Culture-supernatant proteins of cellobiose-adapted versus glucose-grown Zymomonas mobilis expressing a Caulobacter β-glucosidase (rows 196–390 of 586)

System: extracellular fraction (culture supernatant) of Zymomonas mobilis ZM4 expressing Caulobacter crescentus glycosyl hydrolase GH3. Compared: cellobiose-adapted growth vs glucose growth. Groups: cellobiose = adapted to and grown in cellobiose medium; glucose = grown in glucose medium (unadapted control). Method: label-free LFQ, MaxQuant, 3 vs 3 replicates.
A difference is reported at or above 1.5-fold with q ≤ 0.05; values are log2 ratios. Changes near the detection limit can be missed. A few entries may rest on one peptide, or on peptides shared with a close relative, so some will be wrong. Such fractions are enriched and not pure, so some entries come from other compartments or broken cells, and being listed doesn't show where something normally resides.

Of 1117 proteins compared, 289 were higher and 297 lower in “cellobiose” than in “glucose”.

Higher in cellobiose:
  coaX – Type III pantothenate kinase | +1.3, q=0.002
  ZMO0836 | +1.3, q=0.0007
  ZMO0537 | +1.3, q=0.004
  ZMO0778 – Acriflavin resistance protein | +1.3, q=0.0006
  ZMO1401 – Exodeoxyribonuclease III Xth | +1.3, q=0.0001
  ZMO1389 – Cytochrome c biogenesis protein transmembrane region | +1.3, q=0.0007
  ZMO1779 – Antibiotic biosynthesis monooxygenase | +1.3, q=0.009
  ZMO0759 | +1.3, q=0.005
  sacA – Sucrose-6-phosphate hydrolase | +1.3, q=0.0001
  ZMO1983 – SMP-30/Gluconolaconase/LRE domain protein | +1.3, q=0.01
  ZMO1561 – Short-chain dehydrogenase/reductase SDR | +1.2, q=0.002
  ZMO0748 – Cysteine synthase | +1.2, q=0.0001
  ZMO0675 – Transcriptional regulator, LysR family | +1.2, q=0.001
  ZMO0867 – Hopanoid-associated sugar epimerase | +1.2, q=0.001
  ZMO0309 – Uncharacterized oxidoreductase YghA | +1.2, q=0.02
  ZMO0092 – Uncharacterized protein | +1.2, q=0.0007
  ZMO0669 | +1.2, q=0.0006
  ZMO1242 – Uncharacterized protein ZMO1242 | +1.2, q=0.001
  ZMO0079 – Response regulator receiver protein | +1.2, q=0.0001
  ZMO0693 – OsmC family protein | +1.2, q=0.0002
  ZMO1124 – Two component, sigma54 specific, transcriptional regulator, Fis family | +1.2, q=0.0007
  ZMOp33x015 | +1.2, q=0.0004
  ZMO0285 – RND efflux system, outer membrane lipoprotein, NodT family | +1.2, q=0.004
  ZMOp32x009 | +1.2, q=0.0004
  ZMO1651 – phosphoenolpyruvate--protein phosphotransferase | +1.2, q=0.002
  ZMO0311 | +1.2, q=0.0001
  ZMO1569 – Pyruvate formate-lyase-activating enzyme | +1.2, q=0.0003
  ZMO0819 – UDP-glucose 6-dehydrogenase | +1.2, q=0.0003
  ZMOp33x002 | +1.2, q=0.002
  ZMO0624 | +1.2, q=0.005
  ZMO1424 | +1.1, q=0.0002
  ZMO0805 – NLP/P60 protein | +1.1, q=0.02
  ZMO0671 | +1.1, q=0.0007
  ZMO0713 – Ppx/GppA phosphatase | +1.1, q=0.001
  ZMO0846 – Sodium/hydrogen exchanger | +1.1, q=0.0003
  uvrB – UvrABC system protein B | +1.1, q=0.002
  ZMO0779 – Efflux transporter, RND family, MFP subunit | +1.1, q=0.0007
  ZMO1099 – Double-strand break repair protein AddB | +1.1, q=0.001
  ZMO0441 – ATP12 ATPase | +1.1, q=0.0006
  ZMO0861 | +1.1, q=0.002
  ZMO0290 – DUF445 domain-containing protein | +1.1, q=0.02
  ZMO1016 – Mammalian cell entry related domain protein | +1.1, q=0.01
  ZMO0472 – RpsU-divergently transcribed protein | +1.1, q=0.0002
  ZMO0589 | +1.1, q=0.001
  ZMO1646 | +1.1, q=0.0002
  ZMO0573 – Glutaredoxin, GrxB family | +1.1, q=0.02
  ZMO0037 – PTS IIA-like nitrogen-regulatory protein PtsN | +1.1, q=0.003
  rsmA – Ribosomal RNA small subunit methyltransferase A | +1.0, q=0.01
  ZMO0951 – coproporphyrinogen oxidase | +1.0, q=0.003
  ligA – DNA ligase | +1.0, q=0.0005
  ZMO1690 – Chaperone DnaJ domain protein | +1.0, q=0.002
  ZMO0312 – Amidohydrolase | +1.0, q=0.0006
  ZMO1118 – Glutathione S-transferase domain protein | +1.0, q=0.002
  ZMO0825 – Peptidoglycan glycosyltransferase | +1.0, q=0.03
  ZMO1875 – Aldolase | +1.0, q=0.01
  ZMO0327 – Sulfurtransferase | +1.0, q=0.0003
  ZMO0166 | +1.0, q=0.01
  ZMO0139 – Aminoglycoside phosphotransferase | +1.0, q=0.003
  ZMO1790 – ABC transporter related protein | +1.0, q=0.005
  ZMO1609 – Uncharacterized protein | +1.0, q=0.002
  ZMO0486 – FAS1-like dehydratase domain-containing protein | +1.0, q=0.0002
  kup – Probable potassium transport system protein Kup | +1.0, q=0.003
  murA – UDP-N-acetylglucosamine 1-carboxyvinyltransferase | +1.0, q=0.0003
  ZMO1158 – Aspartate racemase | +1.0, q=0.0003
  ZMO0179 – fructose-bisphosphate aldolase | +1.0, q=0.0004
  ZMO0682 – CRISPR-associated protein, Csy1 family | +1.0, q=0.003
  ruvB – Holliday junction branch migration complex subunit RuvB | +1.0, q=0.0009
  ZMO1876 – DUF2497 domain-containing protein | +1.0, q=0.0004
  ZMO0162 – Protein TolR | +1.0, q=0.005
  ZMO1323 – histidine kinase | +1.0, q=0.001
  ZMO0419 – Phospholipid/glycerol acyltransferase | +1.0, q=0.004
  ZMO1541 – Ferrous iron transport protein B | +1.0, q=0.006
  ZMO0965 – Efflux pump membrane protein | +1.0, q=0.002
  ZMO1460 – 3-mercaptopyruvate sulfurtransferase | +1.0, q=0.0009
  ZMO0571 – Binding-protein-dependent transport systems inner membrane component | +1.0, q=0.001
  ZMO1315 – Uncharacterized protein | +1.0, q=0.0007
  ZMO0903 | +1.0, q=0.0009
  ZMO1272 – Succinylglutamic semialdehyde dehydrogenase | +1.0, q=0.0008
  ZMO1008 – FAD linked oxidase domain protein | +1.0, q=0.0007
  ZMO1017 – ABC transporter related protein | +0.9, q=0.001
  ZMO1404 – RNA polymerase, sigma-24 subunit, ECF subfamily | +0.9, q=0.0009
  ZMO1096 | +0.9, q=0.04
  ZMO0205 – NAD-dependent epimerase/dehydratase | +0.9, q=0.0009
  ZMO1978 – ParB-like partition protein | +0.9, q=0.01
  ZMO1919 – Thiol-disulfide isomerase | +0.9, q=0.02
  ZMO0351 – DNA helicase | +0.9, q=0.009
  ZMO1484 – UvrD/REP helicase | +0.9, q=0.004
  secA – Protein translocase subunit SecA | +0.9, q=0.0008
  ZMO1602 – Acyl-CoA:diacylglycerol acyltransferase | +0.9, q=0.03
  pdhC – Dihydrolipoyllysine-residue acetyltransferase component of pyruvate dehydrogenase complex | +0.9, q=0.002
  psd – Phosphatidylserine decarboxylase proenzyme | +0.9, q=0.0003
  ZMO0862 – Nucleoid-associated protein ZMO0862 | +0.9, q=0.0008
  ZMO0797 – Short-chain dehydrogenase/reductase SDR | +0.9, q=0.001
  ZMO1705 – Thioredoxin domain protein | +0.9, q=0.0002
  ZMO1957 – Glycosyl transferase group 1 | +0.9, q=0.003
  ZMO1386 – 5-bromo-4-chloroindolyl phosphate hydrolysis protein | +0.9, q=0.003
  ZMO1468 – Uncharacterized protein | +0.9, q=0.001

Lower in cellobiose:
  ZMO0220 – Ferredoxin | -1.3, q=0.002
  argB – Acetylglutamate kinase | -1.3, q=0.0003
  rpsF – Small ribosomal subunit protein bS6 | -1.3, q=0.0001
  ZMO1869 – Ribonuclease I-like protein | -1.3, q=0.002
  ZMO1291 – Peptidase S10 serine carboxypeptidase | -1.2, q=0.009
  ZMO0387 – Phage major head protein | -1.2, q=0.009
  ZMO0613 – Flagellar basal-body rod protein FlgC | -1.2, q=0.007
  ZMO2003 | -1.2, q=0.0004
  ZMO0609 – Flagellar basal-body rod protein FlgG | -1.2, q=0.01
  rplA – Large ribosomal subunit protein uL1 | -1.2, q=0.0002
  ZMO1140 – Acetolactate synthase small subunit | -1.2, q=0.0004
  phoC – Acid phosphatase | -1.2, q=0.001
  glyA – Serine hydroxymethyltransferase | -1.2, q=0.0005
  ZMO0278 – 3'-5' exonuclease | -1.2, q=0.0001
  ileS – Isoleucine--tRNA ligase | -1.2, q=0.0004
  ZMO1655 – Antioxidant, AhpC/TSA family protein | -1.2, q=0.003
  ZMO1554 – Ribosomal RNA small subunit methyltransferase E | -1.2, q=0.003
  ZMO0656 – Phosphoribosyltransferase | -1.2, q=0.0001
  ZMO1667 – Carboxyl-terminal protease | -1.2, q=0.003
  rplN – Large ribosomal subunit protein uL14 | -1.2, q=0.0002
  ZMO0945 – Aldose 1-epimerase | -1.2, q=0.0001
  purL – Phosphoribosylformylglycinamidine synthase subunit PurL | -1.2, q=0.0003
  acpP – Acyl carrier protein | -1.2, q=0.0003
  ZMO0970 – Purine nucleoside permease | -1.2, q=0.002
  rpsB – Small ribosomal subunit protein uS2 | -1.2, q=0.0002
  purQ – Phosphoribosylformylglycinamidine synthase subunit PurQ | -1.2, q=0.0002
  ZMO1417 – DEAD/DEAH box helicase domain protein | -1.2, q=0.0005
  rplI – Large ribosomal subunit protein bL9 | -1.2, q=0.0001
  ZMO1345 – Aminopeptidase N | -1.2, q=0.0007
  leuS – Leucine--tRNA ligase | -1.1, q=0.0002
  rimM – Ribosome maturation factor RimM | -1.1, q=0.0009
  ZMO1652 – 2-nitropropane dioxygenase NPD | -1.1, q=0.0003
  ZMO1619 – GatB/YqeY domain-containing protein | -1.1, q=0.0002
  ZMO0921 – Uncharacterized protein | -1.1, q=0.009
  surE – 5'-nucleotidase SurE | -1.1, q=0.0001
  ZMO0787 – Glucose-methanol-choline oxidoreductase | -1.1, q=0.0005
  rpsP – Small ribosomal subunit protein bS16 | -1.1, q=0.0003
  ZMO1760 – Extracellular ligand-binding receptor | -1.1, q=0.003
  ZMO1683 – L-asparaginase, type II | -1.1, q=0.007
  ZMO0389 – Constituent protein | -1.1, q=0.0009
  phoD – Alkaline phosphatase PhoD | -1.1, q=0.004
  ZMO0499 – Penicillin-binding protein, 1A family | -1.1, q=0.0006
  ZMO0756 – TPR repeat-containing protein | -1.1, q=0.0002
  ZMO1612 – Toluene tolerance family protein | -1.1, q=0.006
  ZMO0786 – Membrane bound FAD containing D-sorbitol dehydrogenase | -1.1, q=0.0004
  valS – Valine--tRNA ligase | -1.1, q=0.0005
  ZMO0125 – Cys-tRNA(Pro)/Cys-tRNA(Cys) deacylase | -1.1, q=0.0002
  ZMO1107 – Transcriptional regulator, AsnC family | -1.1, q=0.0002
  lpd – Dihydrolipoyl dehydrogenase | -1.1, q=0.002
  ZMO0709 | -1.1, q=0.0004
  rpmA – Large ribosomal subunit protein bL27 | -1.1, q=0.0002
  ZMO1019 – Deoxyhypusine synthase-like protein | -1.1, q=0.0004
  ZMO1081 – CobQ/CobB/MinD/ParA nucleotide binding domain-containing protein | -1.1, q=0.002
  aroB – 3-dehydroquinate synthase | -1.1, q=0.0004
  purA – Adenylosuccinate synthetase | -1.1, q=0.0003
  ZMO1422 – Peptidase M16 domain protein | -1.1, q=0.006
  ZMO0103 – Beta-lactamase | -1.0, q=0.0002
  ZMO0612 – Basal-body rod modification protein FlgD | -1.0, q=0.01
  ZMO1025 – Anaerobic ribonucleoside-triphosphate reductase | -1.0, q=0.002
  hisD – Histidinol dehydrogenase | -1.0, q=0.0003
  ZMO1967 – beta-lactamase | -1.0, q=0.008
  ZMO0027 | -1.0, q=0.0002
  ZMO1229 | -1.0, q=0.0005
  ZMO2017 – Capsule biosynthesis phosphatase | -1.0, q=0.0002
  ZMO1519 | -1.0, q=0.0004
  rpsO – Small ribosomal subunit protein uS15 | -1.0, q=0.0005
  dapA – 4-hydroxy-tetrahydrodipicolinate synthase | -1.0, q=0.0001
  greA – Transcription elongation factor GreA | -1.0, q=0.0003
  ZMO0587 – Orotidine 5'-phosphate decarboxylase | -1.0, q=0.0002
  ZMO0863 | -1.0, q=0.0005
  ZMO0843 | -1.0, q=0.0007
  plsX – Phosphate acyltransferase | -1.0, q=0.0004
  trmFO – Methylenetetrahydrofolate--tRNA-(uracil-5-)-methyltransferase TrmFO | -1.0, q=0.0004
  ZMO0655 – adenosine deaminase | -1.0, q=0.007
  glmM – Phosphoglucosamine mutase | -1.0, q=0.0007
  ZMO1070 | -1.0, q=0.0005
  serS – Serine--tRNA ligase | -1.0, q=0.0003
  aspS – Aspartate--tRNA(Asp/Asn) ligase | -1.0, q=0.0004
  rpsH – Small ribosomal subunit protein uS8 | -1.0, q=0.0003
  ZMO1653 – Aspartokinase | -1.0, q=0.0008
  ZMO0131 – Metallophosphoesterase | -1.0, q=0.008
  rplX – Large ribosomal subunit protein uL24 | -1.0, q=0.0003
  lysA – Diaminopimelate decarboxylase | -1.0, q=0.0009
  ZMO1369 – Agmatine deiminase | -1.0, q=0.0006
  ZMO1548 – Squalene-hopene cyclase | -1.0, q=0.02
  ZMO1434 – LPS-assembly lipoprotein | -0.9, q=0.007
  secB – Protein-export protein SecB | -0.9, q=0.008
  rplO – Large ribosomal subunit protein uL15 | -0.9, q=0.0007
  ZMO1420 | -0.9, q=0.0002
  ZMO0884 | -0.9, q=0.0003
  ZMO1319 – Tetratricopeptide repeat protein | -0.9, q=0.002
  ZMO1056 – Polynucleotide adenylyltransferase region | -0.9, q=0.0006
  tyrS – Tyrosine--tRNA ligase | -0.9, q=0.0004
  rplV – Large ribosomal subunit protein uL22 | -0.9, q=0.0004
  ZMO1341 – Metalloprotease | -0.9, q=0.002
  rpmC – Large ribosomal subunit protein uL29 | -0.9, q=0.001
  rplC – Large ribosomal subunit protein uL3 | -0.9, q=0.0003
  dxr – 1-deoxy-D-xylulose 5-phosphate reductoisomerase | -0.9, q=0.002